## Proteome of CD44+/GLAST+ astrocyte-like cells sorted from the human IDH-mutant astrocytoma cell line LGG275 [1-442 of 5307]

LGG275 is a slow-growing cell line derived from a human IDH-mutant astrocytoma. It contains a mix of astrocyte-like, oligodendrocyte-like and progenitor-like tumour cells. After five days without EGF and FGF2, which pushes the cells toward quiescence and differentiation, the astrocyte-like population was isolated by flow cytometry as cells carrying both surface markers CD44 and the glutamate transporter GLAST (SLC1A3), then lysed whole for proteomics.

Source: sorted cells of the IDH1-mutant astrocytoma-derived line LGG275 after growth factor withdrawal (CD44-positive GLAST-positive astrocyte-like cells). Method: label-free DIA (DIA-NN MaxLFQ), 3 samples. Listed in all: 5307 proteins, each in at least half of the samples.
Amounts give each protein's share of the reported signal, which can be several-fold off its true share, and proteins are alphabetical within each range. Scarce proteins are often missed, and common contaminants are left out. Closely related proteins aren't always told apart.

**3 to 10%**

| symbol | accession | name |
| --- | --- | --- |
| ACTB/ACTG1 | P60709 | Actin, cytoplasmic 1 |
| H2AX | P16104 | Histone H2AX |
| H4C1 | P62805 | Histone H4 |
| VIM | P08670 | Vimentin |

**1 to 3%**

| gene | accession | protein name |
| --- | --- | --- |
| GAPDH | P04406 | Glyceraldehyde-3-phosphate dehydrogenase |
| H1-2 | P16403 | Histone H1.2 |
| H2AC20/H2AC18 | Q16777 | Histone H2A type 2-C |
| H2BC5 | P58876 | Histone H2B type 1-D |
| H3-3A | P84243 | Histone H3.3 |
| TUBA1C | Q9BQE3 | Tubulin alpha-1C chain |
| TUBA4A | P68366 | Tubulin alpha-4A chain |

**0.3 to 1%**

| gene | accession | protein name |
| --- | --- | --- |
| ACO2 | Q99798 | Aconitate hydratase, mitochondrial |
| CFL1 | P23528 | Cofilin-1 |
| CKB | P12277 | Creatine kinase B-type |
| EEF1A1/EEF1A1P5 | P68104 | Elongation factor 1-alpha 1 |
| EEF1A2 | Q05639 | Elongation factor 1-alpha 2 |
| FABP7 | O15540 | Fatty acid-binding protein, brain |
| FSCN1 | Q16658 | Fascin |
| GSN | P06396 | Gelsolin |
| H1-5 | P16401 | Histone H1.5 |
| H2BC11 | P06899 | Histone H2B type 1-J |
| HNRNPA2B1 | P22626 | Heterogeneous nuclear ribonucleoproteins A2/B1 |
| HSP90AA1 | P07900 | Heat shock protein HSP 90-alpha |
| HSPE1 | P61604 | 10 kDa heat shock protein, mitochondrial |
| PPIA | P62937 | Peptidyl-prolyl cis-trans isomerase A |
| RPS27A | P62979 | Ubiquitin-ribosomal protein eS31 fusion protein |
| TUBB2B | Q9BVA1 | Tubulin beta-2B chain |
| TUBB3 | Q13509 | Tubulin beta-3 chain |
| TUBB4B | P68371 | Tubulin beta-4B chain |
| YWHAE | P62258 | 14-3-3 protein epsilon |

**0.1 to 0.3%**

| gene | accession | protein |
| --- | --- | --- |
| ALDOA | P04075 | Fructose-bisphosphate aldolase A |
| ANXA5 | P08758 | Annexin A5 |
| ATP5F1A | P25705 | ATP synthase F(1) complex subunit alpha, mitochondrial |
| ATP5F1B | P06576 | ATP synthase F(1) complex subunit beta, mitochondrial |
| CALR | P27797 | Calreticulin |
| CANX | P27824 | Calnexin |
| CPT2 | P23786 | Carnitine O-palmitoyltransferase 2, mitochondrial |
| CRMP1 | Q14194 | Dihydropyrimidinase-related protein 1 |
| CYCS | P99999 | Cytochrome c |
| DBI | P07108 | Acyl-CoA-binding protein |
| DEK | P35659 | Protein DEK |
| DPYSL2 | Q16555 | Dihydropyrimidinase-related protein 2 |
| DPYSL5 | Q9BPU6 | Dihydropyrimidinase-related protein 5 |
| ENO1 | P06733 | Alpha-enolase |
| GLUD1 | P00367 | Glutamate dehydrogenase 1, mitochondrial |
| GSTP1 | P09211 | Glutathione S-transferase P |
| H2AZ1/H2AZ2 | P0C0S5 | Histone H2A.Z |
| HMGB1 | P09429 | High mobility group protein B1 |
| HNRNPA1 | P09651 | Heterogeneous nuclear ribonucleoprotein A1 |
| HNRNPA3 | P51991 | Heterogeneous nuclear ribonucleoprotein A3 |
| HNRNPC | P07910 | Heterogeneous nuclear ribonucleoproteins C1/C2 |
| HNRNPD | Q14103 | Heterogeneous nuclear ribonucleoprotein D0 |
| HNRNPH1 | P31943 | Heterogeneous nuclear ribonucleoprotein H |
| HNRNPK | P61978 | Heterogeneous nuclear ribonucleoprotein K |
| HNRNPU | Q00839 | Heterogeneous nuclear ribonucleoprotein U |
| HSP90AB1 | P08238 | Heat shock protein HSP 90-beta |
| HSP90B1 | P14625 | Endoplasmin |
| HSPA5 | P11021 | Endoplasmic reticulum chaperone BiP |
| HSPA8 | P11142 | Heat shock cognate 71 kDa protein |
| HSPD1 | P10809 | 60 kDa heat shock protein, mitochondrial |
| LAMP2 | P13473 | Lysosome-associated membrane glycoprotein 2 |
| LDHB | P07195 | L-lactate dehydrogenase B chain |
| MACROH2A1 | O75367 | Core histone macro-H2A.1 |
| MARCKS | P29966 | Myristoylated alanine-rich C-kinase substrate |
| MDH2 | P40926 | Malate dehydrogenase, mitochondrial |
| NES | P48681 | Nestin |
| NPM1 | P06748 | Nucleophosmin |
| PDHA1 | P08559 | Pyruvate dehydrogenase E1 component subunit alpha, somatic form, mitochondrial |
| PFN1 | P07737 | Profilin-1 |
| PGK1 | P00558 | Phosphoglycerate kinase 1 |
| PHB2 | Q99623 | Prohibitin-2 |
| PKM | P14618 | Pyruvate kinase PKM |
| PPIB | P23284 | Peptidyl-prolyl cis-trans isomerase B |
| PRDX1 | Q06830 | Peroxiredoxin-1 |
| PTMS | P20962 | Parathymosin |
| RAB1A | P62820 | Ras-related protein Rab-1A |
| RAB5C | P51148 | Ras-related protein Rab-5C |
| RAN | P62826 | GTP-binding nuclear protein Ran |
| RTN3 | O95197 | Reticulon-3 |
| RTN4 | Q9NQC3 | Reticulon-4 |
| S100B | P04271 | Protein S100-B |
| SELENOT | P62341 | Thioredoxin reductase-like selenoprotein T |
| SFPQ | P23246 | Splicing factor, proline- and glutamine-rich |
| SLC25A3 | Q00325 | Solute carrier family 25 member 3 |
| SLC25A5 | P05141 | ADP/ATP translocase 2 |
| SOD1 | P00441 | Superoxide dismutase [Cu-Zn] |
| SOX2 | P48431 | Transcription factor SOX-2 |
| SRI | P30626 | Sorcin |
| SYNCRIP | O60506 | Heterogeneous nuclear ribonucleoprotein Q |
| TKT | P29401 | Transketolase |
| TPI1 | P60174 | Triosephosphate isomerase |
| TUBB | P07437 | Tubulin beta chain |
| TUBB2A | Q13885 | Tubulin beta-2A chain |
| UCHL1 | P09936 | Ubiquitin carboxyl-terminal hydrolase isozyme L1 |
| VDAC1 | P21796 | Non-selective voltage-gated ion channel VDAC1 |
| VDAC2 | P45880 | Non-selective voltage-gated ion channel VDAC2 |
| XPNPEP3 | Q9NQH7 | Xaa-Pro aminopeptidase 3 |
| YWHAG | P61981 | 14-3-3 protein gamma |
| YWHAZ | P63104 | 14-3-3 protein zeta/delta |

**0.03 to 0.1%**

| gene | protein id | protein |
| --- | --- | --- |
| AASS | Q9UDR5 | Alpha-aminoadipic semialdehyde synthase, mitochondrial |
| ABAT | P80404 | 4-aminobutyrate aminotransferase, mitochondrial |
| ABCB6 | Q9NP58 | ATP-binding cassette sub-family B member 6 |
| ACTN4 | O43707 | Alpha-actinin-4 |
| AHCY | P23526 | Adenosylhomocysteinase |
| AK1 | P00568 | Adenylate kinase isoenzyme 1 |
| AKR1A1 | P14550 | Aldo-keto reductase family 1 member A1 |
| AKR1B1 | P15121 | Aldo-keto reductase family 1 member B1 |
| ALDH5A1 | P51649 | Succinate-semialdehyde dehydrogenase, mitochondrial |
| ALDH6A1 | Q02252 | Methylmalonate-semialdehyde/malonate-semialdehyde dehydrogenase [acylating], mitochondrial |
| ALYREF | Q86V81 | THO complex subunit 4 |
| ANP32A | P39687 | Acidic leucine-rich nuclear phosphoprotein 32 family member A |
| ANXA1 | P04083 | Annexin A1 |
| API5 | Q9BZZ5 | Apoptosis inhibitor 5 |
| APMAP | Q9HDC9 | Adipocyte plasma membrane-associated protein |
| ARCN1 | P48444 | Coatomer subunit delta |
| ARF3 | P61204 | ADP-ribosylation factor 3 |
| ARF4 | P18085 | ADP-ribosylation factor 4 |
| ARHGDIA | P52565 | Rho GDP-dissociation inhibitor 1 |
| ARL6IP5 | O75915 | PRA1 family protein 3 |
| ARPC2 | O15144 | Actin-related protein 2/3 complex subunit 2 |
| ARPC4 | P59998 | Actin-related protein 2/3 complex subunit 4 |
| ATP2B4 | P23634 | Plasma membrane calcium-transporting ATPase 4 |
| ATP5F1C | P36542 | ATP synthase F(1) complex subunit gamma, mitochondrial |
| ATP5F1E/ATP5F1EP2 | P56381 | ATP synthase F(1) complex subunit epsilon, mitochondrial |
| ATP5MF | P56134 | ATP synthase F(0) complex subunit f, mitochondrial |
| ATP5MG | O75964 | ATP synthase F(0) complex subunit g, mitochondrial |
| ATP5PB | P24539 | ATP synthase peripheral stalk subunit b, mitochondrial |
| ATP5PO | P48047 | ATP synthase peripheral stalk subunit OSCP, mitochondrial |
| BZW2 | Q9Y6E2 | eIF5-mimic protein 1 |
| C1QBP | Q07021 | Complement component 1 Q subcomponent-binding protein, mitochondrial |
| CA2 | P00918 | Carbonic anhydrase 2 |
| CALM1/CALM2/CALM3 | P0DP23 | Calmodulin-1 |
| CALU | O43852 | Calumenin |
| CAMK2D | Q13557 | Calcium/calmodulin-dependent protein kinase type II subunit delta |
| CAP1 | Q01518 | Adenylyl cyclase-associated protein 1 |
| CAPZA2 | P47755 | F-actin-capping protein subunit alpha-2 |
| CAPZB | P47756 | F-actin-capping protein subunit beta |
| CCDC47 | Q96A33 | PAT complex subunit CCDC47 |
| CCT2 | P78371 | T-complex protein 1 subunit beta |
| CCT3 | P49368 | T-complex protein 1 subunit gamma |
| CCT4 | P50991 | T-complex protein 1 subunit delta |
| CCT6B | Q92526 | T-complex protein 1 subunit zeta-2 |
| CCT8 | P50990 | T-complex protein 1 subunit theta |
| CDC40 | O60508 | Pre-mRNA-processing factor 17 |
| CDC42 | P60953 | Cell division control protein 42 homolog |
| CDH2 | P19022 | Cadherin-2 |
| CHCHD2 | Q9Y6H1 | Coiled-coil-helix-coiled-coil-helix domain-containing protein 2 |
| CIRBP | Q14011 | Cold-inducible RNA-binding protein |
| CKAP4 | Q07065 | Cytoskeleton-associated protein 4 |
| CLTC | Q00610 | Clathrin heavy chain 1 |
| CLU | P10909 | Clusterin |
| CORO1C | Q9ULV4 | Coronin-1C |
| COTL1 | Q14019 | Coactosin-like protein |
| COX4I1 | P13073 | Cytochrome c oxidase subunit 4 isoform 1, mitochondrial |
| CRAT | P43155 | Carnitine O-acetyltransferase |
| CS | O75390 | Citrate synthase, mitochondrial |
| CSTB | P04080 | Cystatin-B |
| CTNNA1 | P35221 | Catenin alpha-1 |
| CTSD | P07339 | Cathepsin D |
| CYB5R3 | P00387 | NADH-cytochrome b5 reductase 3 |
| CYC1 | P08574 | Cytochrome c1, heme protein, mitochondrial |
| DARS1 | P14868 | Aspartate--tRNA ligase, cytoplasmic |
| DBN1 | Q16643 | Drebrin |
| DDAH1 | O94760 | N(G),N(G)-dimethylarginine dimethylaminohydrolase 1 |
| DDOST | P39656 | Dolichyl-diphosphooligosaccharide--protein glycosyltransferase 48 kDa subunit |
| DDX17 | Q92841 | Probable ATP-dependent RNA helicase DDX17 |
| DDX21 | Q9NR30 | Nucleolar RNA helicase 2 |
| DDX39B | Q13838 | Spliceosome RNA helicase DDX39B |
| DECR1 | Q16698 | 2,4-dienoyl-CoA reductase [(3E)-enoyl-CoA-producing], mitochondrial |
| DHX9 | Q08211 | ATP-dependent RNA helicase A |
| DLD | P09622 | Dihydrolipoyl dehydrogenase, mitochondrial |
| DLST | P36957 | Dihydrolipoyllysine-residue succinyltransferase component of 2-oxoglutarate dehydrogenase complex, mitochondrial |
| DPYSL3 | Q14195 | Dihydropyrimidinase-related protein 3 |
| DSTN | P60981 | Destrin |
| ECH1 | Q13011 | Delta(3,5)-Delta(2,4)-dienoyl-CoA isomerase, mitochondrial |
| ECHS1 | P30084 | Enoyl-CoA hydratase, mitochondrial |
| EEF1B2 | P24534 | Elongation factor 1-beta |
| EEF1D | P29692 | Elongation factor 1-delta |
| EEF1G | P26641 | Elongation factor 1-gamma |
| EEF2 | P13639 | Elongation factor 2 |
| EIF1AD | Q8N9N8 | Probable RNA-binding protein EIF1AD |
| EIF4A1 | P60842 | Eukaryotic initiation factor 4A-I |
| EIF5A | P63241 | Eukaryotic translation initiation factor 5A-1 |
| ELAVL1 | Q15717 | ELAV-like protein 1 |
| EPHX1 | P07099 | Epoxide hydrolase 1 |
| ERP29 | P30040 | Endoplasmic reticulum resident protein 29 |
| ETFA | P13804 | Electron transfer flavoprotein subunit alpha, mitochondrial |
| ETFB | P38117 | Electron transfer flavoprotein subunit beta |
| EZR | P15311 | Ezrin |
| FAU | P62861 | Ubiquitin-like FUBI-ribosomal protein eS30 fusion protein |
| FBL | P22087 | rRNA 2'-O-methyltransferase fibrillarin |
| FHL1 | Q13642 | Four and a half LIM domains protein 1 |
| FKBP1A | P62942 | Peptidyl-prolyl cis-trans isomerase FKBP1A |
| FLNA | P21333 | Filamin-A |
| FTO | Q9C0B1 | Alpha-ketoglutarate-dependent dioxygenase FTO |
| FUS | P35637 | RNA-binding protein FUS |
| GANAB | Q14697 | Neutral alpha-glucosidase AB |
| GAP43 | P17677 | Neuromodulin |
| GATD3 | P0DPI2 | Glutamine amidotransferase-like class 1 domain-containing protein 3, mitochondrial |
| GBA1 | P04062 | Lysosomal acid glucosylceramidase |
| GDI1 | P31150 | Rab GDP dissociation inhibitor alpha |
| GDI2 | P50395 | Rab GDP dissociation inhibitor beta |
| GFAP | P14136 | Glial fibrillary acidic protein |
| GNA13 | Q14344 | Guanine nucleotide-binding protein subunit alpha-13 |
| GNAI2 | P04899 | Guanine nucleotide-binding protein G(i) subunit alpha-2 |
| GNB2 | P62879 | Guanine nucleotide-binding protein G(I)/G(S)/G(T) subunit beta-2 |
| GOT2 | P00505 | Aspartate aminotransferase, mitochondrial |
| GPI | P06744 | Glucose-6-phosphate isomerase |
| H1-0 | P07305 | Histone H1.0 |
| H2AC21 | Q8IUE6 | Histone H2A type 2-B |
| HACD3 | Q9P035 | Very-long-chain (3R)-3-hydroxyacyl-CoA dehydratase 3 |
| HADHA | P40939 | Trifunctional enzyme subunit alpha, mitochondrial |
| HADHB | P55084 | Trifunctional enzyme subunit beta, mitochondrial |
| HIBADH | P31937 | 3-hydroxyisobutyrate dehydrogenase, mitochondrial |
| HINT1 | P49773 | Adenosine 5'-monophosphoramidase HINT1 |
| HINT2 | Q9BX68 | Adenosine 5'-monophosphoramidase HINT2 |
| HNRNPA0 | Q13151 | Heterogeneous nuclear ribonucleoprotein A0 |
| HNRNPDL | O14979 | Heterogeneous nuclear ribonucleoprotein D-like |
| HNRNPH3 | P31942 | Heterogeneous nuclear ribonucleoprotein H3 |
| HNRNPL | P14866 | Heterogeneous nuclear ribonucleoprotein L |
| HNRNPM | P52272 | Heterogeneous nuclear ribonucleoprotein M |
| HNRNPR | O43390 | Heterogeneous nuclear ribonucleoprotein R |
| HNRNPUL2 | Q1KMD3 | Heterogeneous nuclear ribonucleoprotein U-like protein 2 |
| HP1BP3 | Q5SSJ5 | Heterochromatin protein 1-binding protein 3 |
| HSD17B10 | Q99714 | 3-hydroxyacyl-CoA dehydrogenase type-2 |
| HSPA1A/HSPA1B | P0DMV8 | Heat shock 70 kDa protein 1A |
| HSPA9 | P38646 | Stress-70 protein, mitochondrial |
| IDH1 | O75874 | Isocitrate dehydrogenase [NADP] cytoplasmic |
| IDH2 | P48735 | Isocitrate dehydrogenase [NADP], mitochondrial |
| ILF2 | Q12905 | Interleukin enhancer-binding factor 2 |
| ILF3 | Q12906 | Interleukin enhancer-binding factor 3 |
| IMMT | Q16891 | MICOS complex subunit MIC60 |
| KHDRBS1 | Q07666 | KH domain-containing, RNA-binding, signal transduction-associated protein 1 |
| KHSRP | Q92945 | Far upstream element-binding protein 2 |
| KIF5B | P33176 | Kinesin-1 heavy chain |
| LASP1 | Q14847 | LIM and SH3 domain protein 1 |
| LMNA | P02545 | Prelamin-A/C |
| LMNB1 | P20700 | Lamin-B1 |
| LMNB2 | Q03252 | Lamin-B2 |
| LRPPRC | P42704 | Leucine-rich PPR motif-containing protein, mitochondrial |
| LSS | P48449 | Lanosterol synthase |
| LTA4H | P09960 | Leukotriene A-4 hydrolase |
| MAP1B | P46821 | Microtubule-associated protein 1B |
| MAP1LC3B2/MAP1LC3B | A6NCE7 | Microtubule-associated protein 1 light chain 3 beta 2 |
| MAP2 | P11137 | Microtubule-associated protein 2 |
| MAPK1 | P28482 | Mitogen-activated protein kinase 1 |
| MAPK3 | P27361 | Mitogen-activated protein kinase 3 |
| MAPRE1 | Q15691 | Microtubule-associated protein RP/EB family member 1 |
| MARCKSL1 | P49006 | MARCKS-related protein |
| MATR3 | P43243 | Matrin-3 |
| MCM3 | P25205 | DNA replication licensing factor MCM3 |
| MDH1 | P40925 | Malate dehydrogenase, cytoplasmic |
| MTCH2 | Q9Y6C9 | Mitochondrial carrier homolog 2 |
| MTHFD1 | P11586 | C-1-tetrahydrofolate synthase, cytoplasmic |
| MTTP | P55157 | Microsomal triglyceride transfer protein large subunit |
| NCL | P19338 | Nucleolin |
| NIPSNAP2 | O75323 | Protein NipSnap homolog 2 |
| NME1 | P15531 | Nucleoside diphosphate kinase A |
| NME2 | P22392 | Nucleoside diphosphate kinase B |
| NNT | Q13423 | NAD(P) transhydrogenase, mitochondrial |
| NONO | Q15233 | Non-POU domain-containing octamer-binding protein |
| NUCB1 | Q02818 | Nucleobindin-1 |
| OSBPL8 | Q9BZF1 | Oxysterol-binding protein-related protein 8 |
| P4HB | P07237 | Protein disulfide-isomerase |
| PARK7 | Q99497 | Parkinson disease protein 7 |
| PCBP1 | Q15365 | Poly(rC)-binding protein 1 |
| PCBP2 | Q15366 | Poly(rC)-binding protein 2 |
| PDIA3 | P30101 | Protein disulfide-isomerase A3 |
| PDIA4 | P13667 | Protein disulfide-isomerase A4 |
| PDIA6 | Q15084 | Protein disulfide-isomerase A6 |
| PEA15 | Q15121 | Astrocytic phosphoprotein PEA-15 |
| PEBP1 | P30086 | Phosphatidylethanolamine-binding protein 1 |
| PELP1 | Q8IZL8 | Proline-, glutamic acid- and leucine-rich protein 1 |
| PFN2 | P35080 | Profilin-2 |
| PGAM1 | P18669 | Phosphoglycerate mutase 1 |
| PGD | P52209 | 6-phosphogluconate dehydrogenase, decarboxylating |
| PHB1 | P35232 | Prohibitin 1 |
| PHGDH | O43175 | D-3-phosphoglycerate dehydrogenase |
| PIH1D1 | Q9NWS0 | PIH1 domain-containing protein 1 |
| PLEC | Q15149 | Plectin |
| PON2 | Q15165 | Serum paraoxonase/arylesterase 2 |
| PPP1CA | P62136 | Serine/threonine-protein phosphatase PP1-alpha catalytic subunit |
| PPP1R14C | Q8TAE6 | Protein phosphatase 1 regulatory subunit 14C |
| PPP2R1A | P30153 | Serine/threonine-protein phosphatase 2A 65 kDa regulatory subunit A alpha isoform |
| PRCP | P42785 | Lysosomal Pro-X carboxypeptidase |
| PRDX2 | P32119 | Peroxiredoxin-2 |
| PRDX3 | P30048 | Thioredoxin-dependent peroxide reductase, mitochondrial |
| PRDX5 | P30044 | Peroxiredoxin-5, mitochondrial |
| PRDX6 | P30041 | Peroxiredoxin-6 |
| PRKCSH | P14314 | Glucosidase 2 subunit beta |
| PSAP | P07602 | Prosaposin |
| PSAT1 | Q9Y617 | Phosphoserine aminotransferase |
| PSMA1 | P25786 | Proteasome subunit alpha type-1 |
| PSMA6 | P60900 | Proteasome subunit alpha type-6 |
| PTBP1 | P26599 | Polypyrimidine tract-binding protein 1 |
| PTBP2 | Q9UKA9 | Polypyrimidine tract-binding protein 2 |
| PTGES3 | Q15185 | Prostaglandin E synthase 3 |
| PYGB | P11216 | Glycogen phosphorylase, brain form |
| QKI | Q96PU8 | KH domain-containing RNA-binding protein QKI |
| RAB11B | Q15907 | Ras-related protein Rab-11B |
| RAB21 | Q9UL25 | Ras-related protein Rab-21 |
| RAB5A | P20339 | Ras-related protein Rab-5A |
| RAB6A | P20340 | Ras-related protein Rab-6A |
| RAB7A | P51149 | Ras-related protein Rab-7a |
| RAC1 | P63000 | Ras-related C3 botulinum toxin substrate 1 |
| RACK1 | P63244 | Small ribosomal subunit protein RACK1 |
| RALY | Q9UKM9 | RNA-binding protein Raly |
| RBMX | P38159 | RNA-binding motif protein, X chromosome |
| RBMXL1 | Q96E39 | RNA binding motif protein, X-linked-like-1 |
| RHOA | P61586 | Transforming protein RhoA |
| RHOT2 | Q8IXI1 | Mitochondrial Rho GTPase 2 |
| RPL10 | P27635 | Large ribosomal subunit protein uL16 |
| RPL10A | P62906 | Large ribosomal subunit protein uL1 |
| RPL11 | P62913 | Large ribosomal subunit protein uL5 |
| RPL12 | P30050 | Large ribosomal subunit protein uL11 |
| RPL13 | P26373 | Large ribosomal subunit protein eL13 |
| RPL14 | P50914 | Large ribosomal subunit protein eL14 |
| RPL17 | P18621 | Large ribosomal subunit protein uL22 |
| RPL18 | Q07020 | Large ribosomal subunit protein eL18 |
| RPL18A | Q02543 | Large ribosomal subunit protein eL20 |
| RPL19 | P84098 | Large ribosomal subunit protein eL19 |
| RPL21 | P46778 | Large ribosomal subunit protein eL21 |
| RPL22 | P35268 | Large ribosomal subunit protein eL22 |
| RPL23 | P62829 | Large ribosomal subunit protein uL14 |
| RPL23A | P62750 | Large ribosomal subunit protein uL23 |
| RPL24 | P83731 | Large ribosomal subunit protein eL24 |
| RPL27 | P61353 | Large ribosomal subunit protein eL27 |
| RPL27A | P46776 | Large ribosomal subunit protein uL15 |
| RPL28 | P46779 | Large ribosomal subunit protein eL28 |
| RPL29 | P47914 | Large ribosomal subunit protein eL29 |
| RPL3 | P39023 | Large ribosomal subunit protein uL3 |
| RPL30 | P62888 | Large ribosomal subunit protein eL30 |
| RPL31 | P62899 | Large ribosomal subunit protein eL31 |
| RPL34 | P49207 | Large ribosomal subunit protein eL34 |
| RPL35 | P42766 | Large ribosomal subunit protein uL29 |
| RPL36 | Q9Y3U8 | Large ribosomal subunit protein eL36 |
| RPL36AL | Q969Q0 | Ribosomal protein eL42-like |
| RPL4 | P36578 | Large ribosomal subunit protein uL4 |
| RPL5 | P46777 | Large ribosomal subunit protein uL18 |
| RPL6 | Q02878 | Large ribosomal subunit protein eL6 |
| RPL7 | P18124 | Large ribosomal subunit protein uL30 |
| RPL7A | P62424 | Large ribosomal subunit protein eL8 |
| RPL8 | P62917 | Large ribosomal subunit protein uL2 |
| RPLP0 | P05388 | Large ribosomal subunit protein uL10 |
| RPLP2 | P05387 | Large ribosomal subunit protein P2 |
| RPN1 | P04843 | Dolichyl-diphosphooligosaccharide--protein glycosyltransferase subunit 1 |
| RPS10 | P46783 | Small ribosomal subunit protein eS10 |
| RPS11 | P62280 | Small ribosomal subunit protein uS17 |
| RPS12 | P25398 | Small ribosomal subunit protein eS12 |
| RPS13 | P62277 | Small ribosomal subunit protein uS15 |
| RPS14 | P62263 | Small ribosomal subunit protein uS11 |
| RPS15A | P62244 | Small ribosomal subunit protein uS8 |
| RPS16 | P62249 | Small ribosomal subunit protein uS9 |
| RPS18 | P62269 | Small ribosomal subunit protein uS13 |
| RPS19 | P39019 | Small ribosomal subunit protein eS19 |
| RPS2 | P15880 | Small ribosomal subunit protein uS5 |
| RPS20 | P60866 | Small ribosomal subunit protein uS10 |
| RPS23 | P62266 | Small ribosomal subunit protein uS12 |
| RPS25 | P62851 | Small ribosomal subunit protein eS25 |
| RPS26 | P62854 | Small ribosomal subunit protein eS26 |
| RPS28 | P62857 | Small ribosomal subunit protein eS28 |
| RPS3 | P23396 | Small ribosomal subunit protein uS3 |
| RPS3A | P61247 | Small ribosomal subunit protein eS1 |
| RPS4X | P62701 | Small ribosomal subunit protein eS4, X isoform |
| RPS6 | P62753 | Small ribosomal subunit protein eS6 |
| RPS8 | P62241 | Small ribosomal subunit protein eS8 |
| RPS9 | P46781 | Small ribosomal subunit protein uS4 |
| RPSA | P08865 | Small ribosomal subunit protein uS2 |
| SBF1 | O95248 | Myotubularin-related protein 5 |
| SCARB2 | Q14108 | Lysosome membrane protein 2 |
| SCP2 | P22307 | Sterol carrier protein 2 |
| SCRN1 | Q12765 | Secernin-1 |
| SEC24C | P53992 | Protein transport protein Sec24C |
| SEC31A | O94979 | Protein transport protein Sec31A |
| SEPTIN11 | Q9NVA2 | Septin-11 |
| SEPTIN2 | Q15019 | Septin-2 |
| SEPTIN7 | Q16181 | Septin-7 |
| SEPTIN9 | Q9UHD8 | Septin-9 |
| SERPINH1 | P50454 | Serpin H1 |
| SET | Q01105 | Protein SET |
| SF3B1 | O75533 | Splicing factor 3B subunit 1 |
| SH3GL1 | Q99961 | Endophilin-A2 |
| SHMT2 | P34897 | Serine hydroxymethyltransferase, mitochondrial |
| SLC1A3 | P43003 | Excitatory amino acid transporter 1 |
| SLC25A1 | P53007 | Tricarboxylate transport protein, mitochondrial |
| SLC25A11 | Q02978 | Mitochondrial 2-oxoglutarate/malate carrier protein |
| SLC25A13 | Q9UJS0 | Electrogenic aspartate/glutamate antiporter SLC25A13, mitochondrial |
| SLC25A4 | P12235 | ADP/ATP translocase 1 |
| SLC25A6 | P12236 | ADP/ATP translocase 3 |
| SNRNP200 | O75643 | U5 small nuclear ribonucleoprotein 200 kDa helicase |
| SNRPB | P14678 | Small nuclear ribonucleoprotein-associated proteins B and B' |
| SNRPD1 | P62314 | Small nuclear ribonucleoprotein Sm D1 |
| SNRPD2 | P62316 | Small nuclear ribonucleoprotein Sm D2 |
| SNRPD3 | P62318 | Small nuclear ribonucleoprotein Sm D3 |
| SNX2 | O60749 | Sorting nexin-2 |
| SPTLC1 | O15269 | Serine palmitoyltransferase 1 |
| SRSF1 | Q07955 | Serine/arginine-rich splicing factor 1 |
| SRSF2 | Q01130 | Serine/arginine-rich splicing factor 2 |
| SRSF3 | P84103 | Serine/arginine-rich splicing factor 3 |
| SRSF4 | Q08170 | Serine/arginine-rich splicing factor 4 |
| SRSF7 | Q16629 | Serine/arginine-rich splicing factor 7 |
| SSB | P05455 | Lupus La protein |
| SSBP1 | Q04837 | Single-stranded DNA-binding protein, mitochondrial |
| ST13 | P50502 | Hsc70-interacting protein |
| STIP1 | P31948 | Stress-induced-phosphoprotein 1 |
| STMN1 | P16949 | Stathmin |
| SUB1 | P53999 | Activated RNA polymerase II transcriptional coactivator p15 |
| SUCLG1 | P53597 | Succinate--CoA ligase [ADP/GDP-forming] subunit alpha, mitochondrial |
| SUMO2 | P61956 | Small ubiquitin-related modifier 2 |
| TALDO1 | P37837 | Transaldolase |
| TBCA | O75347 | Tubulin-specific chaperone A |
| TCP1 | P17987 | T-complex protein 1 subunit alpha |
| TMED10 | P49755 | Transmembrane emp24 domain-containing protein 10 |
| TMPO | P42166 | Lamina-associated polypeptide 2, isoform alpha |
| TMSB4X | P62328 | Thymosin beta-4 |
| TMT1B | Q6UX53 | Thiol S-methyltransferase TMT1B |
| TOR1A | O14656 | Torsin-1A |
| TPM4 | P67936 | Tropomyosin alpha-4 chain |
| TPP1 | O14773 | Tripeptidyl-peptidase 1 |
| TRA2B | P62995 | Transformer-2 protein homolog beta |
| TRIM28 | Q13263 | Transcription intermediary factor 1-beta |
| TSPO | P30536 | Translocator protein |
| TUFM | P49411 | Elongation factor Tu, mitochondrial |
| TXN | P10599 | Thioredoxin |
| U2AF1 | Q01081 | Splicing factor U2AF 35 kDa subunit |
| UBA1 | P22314 | Ubiquitin-like modifier-activating enzyme 1 |
| UBE2L3 | P68036 | Ubiquitin-conjugating enzyme E2 L3 |
| UBE2N | P61088 | Ubiquitin-conjugating enzyme E2 N |
| UQCR10 | Q9UDW1 | Cytochrome b-c1 complex subunit 9 |
| UQCRC1 | P31930 | Cytochrome b-c1 complex subunit 1, mitochondrial |
| UQCRC2 | P22695 | Cytochrome b-c1 complex subunit 2, mitochondrial |
| USP5 | P45974 | Ubiquitin carboxyl-terminal hydrolase 5 |
| VAT1 | Q99536 | Synaptic vesicle membrane protein VAT-1 homolog |
| VCP | P55072 | Transitional endoplasmic reticulum ATPase |
| VDAC3 | Q9Y277 | Non-selective voltage-gated ion channel VDAC3 |
| XAB2 | Q9HCS7 | Pre-mRNA-splicing factor SYF1 |
| XRCC5 | P13010 | X-ray repair cross-complementing protein 5 |
| XRCC6 | P12956 | X-ray repair cross-complementing protein 6 |
| YWHAB | P31946 | 14-3-3 protein beta/alpha |
| YWHAQ | P27348 | 14-3-3 protein theta |
| ZNF512 | Q96ME7 | Zinc finger protein 512 |
| ZYX | Q15942 | Zyxin |

Histones and cytoskeletal proteins lead the list, with vimentin especially prominent, as expected for a mesenchymal-leaning astrocytic glioma state. The brain fatty acid-binding protein FABP7, a radial glia and astrocyte marker, ranks among the most abundant proteins, alongside creatine kinase B and acyl-CoA-binding protein.